**spartb Spartin, Danio rerio**

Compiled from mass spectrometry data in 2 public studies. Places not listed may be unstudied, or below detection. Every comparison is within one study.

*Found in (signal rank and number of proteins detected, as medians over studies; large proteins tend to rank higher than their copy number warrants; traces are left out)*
sperm — no. 2300 of 4700 (1 study)
PAC2 cells — no. 2800 of 6400 (1 study)

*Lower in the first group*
zebrafish PAC2 embryonic cell line cultured cells; day 28 (late stationary phase) vs day 4 (early exponential phase): 1.9-fold (n=3)